Polypeptide N-acetylgalactosaminyltransferase 1 (Galnt1), Rattus norvegicus [Q10473]

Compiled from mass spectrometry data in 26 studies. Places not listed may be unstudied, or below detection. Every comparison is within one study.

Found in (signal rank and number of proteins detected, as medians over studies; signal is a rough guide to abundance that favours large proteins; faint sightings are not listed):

  primitive heart tube; rank 1700 of 7100 (1 study)
  prostate; rank 1600 of 3900 (1 study)
  R28 cells; rank 1600 of 4200 (1 study)
  biotube graft; rank 1100 of 1600 (1 study)
  submandibular gland; rank 1900 of 4700 (1 study)
  heart primordium; rank 2400 of 7200 (1 study)
  oligodendrocyte precursor cells; rank 1700 of 3400 (1 study)
  neurointermediate lobe of pituitary; rank 2500 of 7400 (2 studies, 2400 to 2600)
  cardiomyocytes; rank 1900 of 4000 (1 study)
  glomerulus; rank 2500 of 6200 (1 study)
  RCS cells; rank 2000 of 3400 (1 study)
  INS-1 832/13 cells; rank 2000 of 3200 (1 study)
  kidney tubules; rank 2700 of 5900 (1 study)
  INS-1E cells; rank 3700 of 10000 (1 study)
  thymus; rank 2400 of 3800 (1 study)
  spinal cord; rank 3300 of 6600 (3 studies, 340 to 4400)
  liver; rank 3200 of 5900 (2 studies, 2800 to 3600)
  bone marrow mesenchymal stromal cells; rank 3700 of 7300 (1 study)
  kidney; rank 4000 of 7600 (2 studies, 3400 to 4700)
  heart; rank 3800 of 6700 (1 study)
  left atrium; rank 3600 of 5600 (1 study)
  right atrium; rank 3700 of 5700 (1 study)
  cultured neuronal cells; rank 4400 of 6300 (1 study)

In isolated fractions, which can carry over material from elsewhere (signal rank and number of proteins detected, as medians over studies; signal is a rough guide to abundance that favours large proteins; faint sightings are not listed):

  L6 myoblasts, membranes; rank 700 of 6200 (1 study)
  INS-1E cells, membranes; rank 1900 of 9300 (1 study)

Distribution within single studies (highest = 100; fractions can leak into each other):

  fractions of INS-1E cells: membranes 100, whole 41, nucleus 32, cytoplasm 3

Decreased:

  3 days of differentiation vs undifferentiated myoblasts — membrane-enriched fraction of rat L6 myoblast cell line differentiated into myotubes — 1.9-fold (n=3)
  7-day myotubes vs undifferentiated myoblasts — membrane-enriched fraction of rat L6 myoblast cell line differentiated into myotubes — 3.3-fold (n=3)
  iE-DAP (24 h) vs untreated — rat alveolar macrophage NR8383 cells — 2.9-fold (n=4)

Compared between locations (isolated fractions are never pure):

  cytoplasm vs total lysate — Rattus norvegicus INS-1E cells — 17-fold lower (n=3)
  membrane fraction vs total lysate — Rattus norvegicus INS-1E cells — 1.9-fold higher (n=3)
  left atrium vs left ventricle — heart tissue of rats — 2.2-fold higher (n=3)